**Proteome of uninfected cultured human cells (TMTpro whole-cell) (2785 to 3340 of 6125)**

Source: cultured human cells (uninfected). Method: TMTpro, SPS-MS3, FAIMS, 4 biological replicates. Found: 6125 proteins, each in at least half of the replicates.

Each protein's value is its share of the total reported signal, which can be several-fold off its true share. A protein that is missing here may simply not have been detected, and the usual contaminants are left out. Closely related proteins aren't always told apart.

UBN2: 47 ppm; HEATR3: 47 ppm; ZC3HC1: 47 ppm; EIF2D: 47 ppm; GID8: 47 ppm; CDK13: 47 ppm; RIC8A: 47 ppm; EPHA5: 47 ppm; CAPG: 47 ppm; PRPF18: 47 ppm; RABGEF1: 47 ppm; STRN4: 47 ppm; XRCC4: 47 ppm; PKP4: 47 ppm; RNASET2: 47 ppm; TMEM237: 47 ppm; EIF2B4: 47 ppm; CENPU: 47 ppm; DYNC1LI2: 47 ppm; TIMM23/TIMM23B: 46 ppm; ATF1: 46 ppm.
QRSL1: 46 ppm; SEPTIN6: 46 ppm; NDUFAB1: 46 ppm; FAIM: 46 ppm; PSME2: 46 ppm; PRCC: 46 ppm; DCTN3: 46 ppm; SYMPK: 46 ppm; NEPRO: 46 ppm; ORC2: 46 ppm; HDHD5: 46 ppm; C5orf24: 46 ppm; NTMT1: 46 ppm; ZCCHC9: 46 ppm; ZNF644: 46 ppm; RAB1B: 46 ppm; PDCD10: 46 ppm; RPUSD3: 46 ppm; TCF12: 46 ppm; POLE: 46 ppm; APIP: 46 ppm.
PDXK: 46 ppm; BIN1: 46 ppm; CRK: 46 ppm; PNO1: 46 ppm; GNAI2: 46 ppm; CBS: 46 ppm; TCF3: 46 ppm; MTG1: 45 ppm; MIB1: 45 ppm; CXXC1: 45 ppm; LAMB2: 45 ppm; CLYBL: 45 ppm; PINX1: 45 ppm; MBNL1: 45 ppm; EPC2: 45 ppm; THNSL1: 45 ppm; SEC24B: 45 ppm; GYS1: 45 ppm; USP33: 45 ppm; PFDN2: 45 ppm; EIF3G: 45 ppm.
ADD1: 45 ppm; ZMYM2: 45 ppm; PI4K2B: 45 ppm; CFAP20: 45 ppm; DSN1: 45 ppm; BCL7C: 45 ppm; GATC: 45 ppm; MED10: 45 ppm; PARP2: 45 ppm; SCYL1: 45 ppm; NUCKS1: 45 ppm; CHID1: 45 ppm; PALMD: 45 ppm; BCOR: 44 ppm; PPIP5K2: 44 ppm; JAK1: 44 ppm; DIAPH3: 44 ppm; VPS4A: 44 ppm; UBR7: 44 ppm; UBL5: 44 ppm; CHCHD5: 44 ppm.
UROD: 44 ppm; SPATS2L: 44 ppm; NKTR: 44 ppm; XRN1: 44 ppm; DNM1: 44 ppm; JUND: 44 ppm; TMTC3: 44 ppm; HOMER3: 44 ppm; ECSIT: 44 ppm; MKLN1: 44 ppm; ATPAF1: 44 ppm; TAX1BP1: 44 ppm; NUF2: 44 ppm; CCPG1: 44 ppm; SUSD5: 44 ppm; BCAT2: 44 ppm; MED22: 44 ppm; XPC: 44 ppm; PTPN2: 44 ppm; HMOX1: 44 ppm; CMC4: 44 ppm.
MED1: 44 ppm; PMM2: 44 ppm; DDX55: 44 ppm; TERF2IP: 44 ppm; EIF6: 44 ppm; WDR82: 44 ppm; MAPK14: 44 ppm; ABCD3: 44 ppm; PMVK: 44 ppm; KIF15: 44 ppm; SMARCD2: 44 ppm; RLF: 44 ppm; SH3PXD2B: 43 ppm; PCYOX1: 43 ppm; B3GAT3: 43 ppm; RDH13: 43 ppm; OARD1: 43 ppm; PPWD1: 43 ppm; RPS15: 43 ppm; RAB13: 43 ppm; GSN: 43 ppm.
RAB2A: 43 ppm; HTRA2: 43 ppm; MCMBP: 43 ppm; MED29: 43 ppm; SKIC8: 43 ppm; RBM4B: 43 ppm; GATB: 43 ppm; IDE: 43 ppm; BCS1L: 43 ppm; TMEM126B: 43 ppm; TRIM27: 43 ppm; TCEAL4: 43 ppm; TRAPPC8: 43 ppm; BTF3: 43 ppm; OTUB1: 43 ppm; AXL: 43 ppm; ATAD5: 43 ppm; YIPF3: 43 ppm; KIAA1191: 43 ppm; WDR55: 43 ppm; CREG1: 43 ppm.
FYCO1: 43 ppm; ERGIC2: 43 ppm; GSTO1: 42 ppm; MLLT1: 42 ppm; BIRC5: 42 ppm; CDK4: 42 ppm; PTBP3: 42 ppm; SLC25A4: 42 ppm; ALDOC: 42 ppm; CNOT3: 42 ppm; NSMCE2: 42 ppm; GPS1: 42 ppm; PDLIM5: 42 ppm; DBI: 42 ppm; PRMT5: 42 ppm; NDUFS3: 42 ppm; FYN: 42 ppm; KIF21A: 42 ppm; ARL2: 42 ppm; ZDHHC5: 42 ppm; ABHD11: 42 ppm.
DHDDS: 42 ppm; SLC2A1: 42 ppm; CARD14: 42 ppm; DENR: 42 ppm; LACTB2: 42 ppm; HIGD1A: 42 ppm; DNAJC1: 42 ppm; TUSC1: 42 ppm; RDH11: 42 ppm; MTX1: 42 ppm; DLG1: 42 ppm; BUD23: 42 ppm; PEX19: 42 ppm; WWP2: 42 ppm; ZBTB11: 42 ppm; GK/GK3: 42 ppm; MEF2D: 42 ppm; FAM32A: 42 ppm; ITPR1: 42 ppm; NRF1: 41 ppm; BET1: 41 ppm.
CYB5A: 41 ppm; ANXA3: 41 ppm; ATP6AP1: 41 ppm; PCSK1: 41 ppm; CDYL: 41 ppm; COQ7: 41 ppm; QRICH1: 41 ppm; CABIN1: 41 ppm; TXNL4A: 41 ppm; EIF2B1: 41 ppm; CBX1: 41 ppm; NUFIP1: 41 ppm; HEBP1: 41 ppm; TM9SF2: 41 ppm; CBFB: 41 ppm; AP2S1: 41 ppm; ACP2: 41 ppm; ARB2A: 41 ppm; UCK2: 41 ppm; RBM33: 41 ppm; NEXN: 41 ppm.
PTMA: 41 ppm; ADPGK: 41 ppm; NACC1: 41 ppm; UQCC3: 41 ppm; KIRREL1: 41 ppm; SLC16A6: 41 ppm; FKBP1A: 40 ppm; CAVIN3: 40 ppm; ADAM10: 40 ppm; TAF4: 40 ppm; FAM83D: 40 ppm; TEAD1: 40 ppm; MFN1: 40 ppm; RBMX2: 40 ppm; CELSR1: 40 ppm; MIER1: 40 ppm; PRPF38B: 40 ppm; SAMHD1: 40 ppm; STT3B: 40 ppm; APOO: 40 ppm; TATDN1: 40 ppm.
RRAS2: 40 ppm; VPS33B: 40 ppm; NCOA6: 40 ppm; MEN1: 40 ppm; TUBG1/TUBG2: 40 ppm; NCAPH2: 40 ppm; GOLPH3: 40 ppm; HLTF: 40 ppm; CDC42EP1: 40 ppm; HIRIP3: 40 ppm; RBIS: 40 ppm; WDR48: 40 ppm; RHOB: 39 ppm; CMC1: 39 ppm; RAB20: 39 ppm; PCLAF: 39 ppm; TOR1A: 39 ppm; MTAP: 39 ppm; ARIH1: 39 ppm; HMGN1: 39 ppm; UFM1: 39 ppm.
CGGBP1: 39 ppm; VWA8: 39 ppm; TEX264: 39 ppm; RPS19BP1: 39 ppm; CADM1: 39 ppm; ABCB10: 39 ppm; URI1: 39 ppm; STAG1: 39 ppm; YAP1: 39 ppm; NCSTN: 39 ppm; L1CAM: 39 ppm; INTS3: 39 ppm; ANAPC1: 39 ppm; NUP58: 39 ppm; CCZ1/CCZ1B: 39 ppm; EXOC1: 39 ppm; ZC3H7A: 39 ppm; ADPRS: 39 ppm; LAMTOR3: 39 ppm; SLC12A7: 39 ppm; KANK2: 39 ppm.
ARL6IP4: 39 ppm; LCP1: 39 ppm; SOD2: 39 ppm; RAB5A: 39 ppm; SMAP2: 39 ppm; CHMP5: 39 ppm; AFAP1: 39 ppm; CISD1: 39 ppm; ATP5F1E/ATP5F1EP2: 38 ppm; FAM133B/FAM133A: 38 ppm; CHMP3: 38 ppm; PHF20: 38 ppm; FNBP1L: 38 ppm; ELP2: 38 ppm; SAR1B: 38 ppm; GPATCH1: 38 ppm; CASP8AP2: 38 ppm; PPIL2: 38 ppm; CCDC88A: 38 ppm; HTRA1: 38 ppm; TUBB8: 38 ppm.
MPC2: 38 ppm; PHACTR4: 38 ppm; CENPE: 38 ppm; WDR70: 38 ppm; CLIC4: 38 ppm; AURKAIP1: 38 ppm; PPP3CA: 38 ppm; SGF29: 38 ppm; RBMXL1: 38 ppm; CPA4: 38 ppm; VPS36: 38 ppm; TOMM20: 38 ppm; LEMD2: 38 ppm; SF3B4: 38 ppm; USP1: 38 ppm; ZNF385A: 38 ppm; PAFAH1B1: 38 ppm; SETX: 38 ppm; ALDH16A1: 38 ppm; PICALM: 37 ppm; TTF1: 37 ppm.
ATL2: 37 ppm; ABHD16A: 37 ppm; MED12: 37 ppm; DHODH: 37 ppm; KAT2A: 37 ppm; DCAF1: 37 ppm; ZNF646: 37 ppm; SLC39A14: 37 ppm; LONP2: 37 ppm; NFKB1: 37 ppm; EXOC7: 37 ppm; TRIP10: 37 ppm; ECI1: 37 ppm; ZNF740: 37 ppm; ARFIP2: 37 ppm; KIF3A: 37 ppm; DAP3: 37 ppm; MRPL34: 37 ppm; TOMM7: 37 ppm; RINT1: 37 ppm; PCOLCE: 37 ppm.
YTHDF1: 37 ppm; UTP25: 37 ppm; CHPF2: 37 ppm; MICAL3: 37 ppm; GDAP1: 37 ppm; CAMSAP1: 37 ppm; UQCC2: 37 ppm; SMAD2/SMAD3: 37 ppm; CNTNAP1: 37 ppm; COQ9: 37 ppm; ABLIM1: 37 ppm; REL: 37 ppm; SDR39U1: 37 ppm; BRMS1L: 37 ppm; CRTC3: 37 ppm; SGO2: 37 ppm; ZNF579: 37 ppm; COPS7A: 36 ppm; PRCP: 36 ppm; CHD9: 36 ppm; BOLA3: 36 ppm.
FARP1: 36 ppm; PSMD14: 36 ppm; MRM2: 36 ppm; AP1G1: 36 ppm; ARFGAP2: 36 ppm; NAPRT: 36 ppm; GFUS: 36 ppm; NFYA: 36 ppm; FAM3A: 36 ppm; SPPL2A: 36 ppm; PRPSAP1: 36 ppm; NUDT12: 36 ppm; GINS3: 36 ppm; ECT2: 36 ppm; MINPP1: 36 ppm; ROCK1: 36 ppm; TOR1AIP2: 36 ppm; RAB35: 36 ppm; TAOK1: 36 ppm; BMI1: 36 ppm; CFDP1: 36 ppm.
P4HTM: 36 ppm; CEP55: 36 ppm; RFX5: 36 ppm; SDHAF2: 36 ppm; RRP36: 36 ppm; COL7A1: 36 ppm; TIMMDC1: 36 ppm; GTF3C3: 36 ppm; P3H4: 36 ppm; CENPH: 36 ppm; SIPA1: 36 ppm; DDI2: 35 ppm; MAGEA1: 35 ppm; EXOG: 35 ppm; APPL1: 35 ppm; RNF114: 35 ppm; PRMT1: 35 ppm; SH3BP4: 35 ppm; TMEM11: 35 ppm; REPS1: 35 ppm; NOC4L: 35 ppm.
RAB4A: 35 ppm; AGFG1: 35 ppm; SCAMP1: 35 ppm; SPAG7: 35 ppm; PRSS56: 35 ppm; TOR1B: 35 ppm; BCL7A: 35 ppm; MRPS21: 35 ppm; JMJD6: 35 ppm; ZDHHC13: 35 ppm; PCDH17: 35 ppm; RPA2: 35 ppm; GALE: 35 ppm; SPTY2D1: 35 ppm; DCTN5: 35 ppm; CBX2: 35 ppm; DAPK3: 35 ppm; CCDC12: 35 ppm; NELFB: 35 ppm; PRORP: 35 ppm; MGME1: 35 ppm.
ARPIN: 35 ppm; TNFRSF10B: 35 ppm; EPC1: 35 ppm; RANBP3: 35 ppm; ERAP1: 35 ppm; KIF26A: 35 ppm; ZWINT: 35 ppm; TGFBI: 35 ppm; SLU7: 35 ppm; ATP5MK: 35 ppm; XPO5: 35 ppm; SH3BGRL3: 35 ppm; PET100: 35 ppm; OFD1: 34 ppm; PLEKHF2: 34 ppm; NOL11: 34 ppm; USF1: 34 ppm; STX8: 34 ppm; ERCC2: 34 ppm; SS18: 34 ppm; PYGO2: 34 ppm.
STXBP1: 34 ppm; MTIF2: 34 ppm; IRF2BP1: 34 ppm; INTS14: 34 ppm; HSCB: 34 ppm; SEPTIN10: 34 ppm; ARHGEF7: 34 ppm; TAF12: 34 ppm; CREB1: 34 ppm; AGO2: 34 ppm; CEP85: 34 ppm; GJA1: 34 ppm; PREPL: 34 ppm; HMGN4: 34 ppm; SAP30BP: 34 ppm; CMC2: 34 ppm; POU2F1/POU2F2/POU2F3: 34 ppm; GATAD1: 34 ppm; TAX1BP3: 34 ppm; PRKCI: 34 ppm; DMAC2: 34 ppm.
KYAT3: 34 ppm; CIAO2B: 34 ppm; KYNU: 34 ppm; HIP1R: 34 ppm; LGALS3BP: 34 ppm; MT-CO2: 33 ppm; REEP4: 33 ppm; LACTB: 33 ppm; ZNF768: 33 ppm; TTC5: 33 ppm; ARHGEF18: 33 ppm; FXN: 33 ppm; VPS72: 33 ppm; RBBP5: 33 ppm; TUSC3: 33 ppm; ARHGEF16: 33 ppm; ARHGEF17: 33 ppm; ASF1A: 33 ppm; GCFC2: 33 ppm; WDR75: 33 ppm; HMGN2: 33 ppm.
HMBS: 33 ppm; CNPY4: 33 ppm; CCDC6: 33 ppm; STAT5B: 33 ppm; RANBP10: 33 ppm; STON2: 33 ppm; ASAH1: 33 ppm; NSUN4: 33 ppm; GORAB: 33 ppm; PDF: 33 ppm; MTPN: 33 ppm; CLN5: 33 ppm; DHX34: 33 ppm; BCL2L1: 32 ppm; EMSY: 32 ppm; GALNT1: 32 ppm; VASN: 32 ppm; STK4: 32 ppm; MTMR1: 32 ppm; RETSAT: 32 ppm; GNA11/GNA14: 32 ppm.
VPS26A: 32 ppm; RAB31: 32 ppm; FAM162A: 32 ppm; ZNF609: 32 ppm; PPM1A: 32 ppm; DVL2: 32 ppm; C12orf57: 32 ppm; PCYT1A: 32 ppm; ICE1: 32 ppm; GGT1/GGT3P/GGT2P: 32 ppm; PHYH: 32 ppm; IRF2BPL: 32 ppm; HSD17B12: 32 ppm; PRIM2: 32 ppm; POLR2G: 32 ppm; MCCC1: 32 ppm; SCNM1: 32 ppm; YJU2: 32 ppm; STRN3: 31 ppm; FANCI: 31 ppm; TSEN34: 31 ppm.
PHF19: 31 ppm; GEMIN6: 31 ppm; RGPD8: 31 ppm; BMP1: 31 ppm; CWF19L2: 31 ppm; NGRN: 31 ppm; JADE2: 31 ppm; PEX13: 31 ppm; FADS3: 31 ppm; NT5DC1: 31 ppm; SMARCD3: 31 ppm; GPT2: 31 ppm; CLPTM1: 31 ppm; GMFB: 31 ppm; RNF213: 31 ppm; AGMAT: 31 ppm; BID: 31 ppm; MCRIP2: 31 ppm; MARS2: 31 ppm; ALG1: 31 ppm; SPC24: 31 ppm.
TYW1/TYW1B: 31 ppm; EIF3K: 31 ppm; POLR2D: 31 ppm; CEP128: 31 ppm; KLHL13: 31 ppm; COX19: 31 ppm; EPN1: 31 ppm; LNPEP: 31 ppm; GTF2E1: 31 ppm; STK11IP: 31 ppm.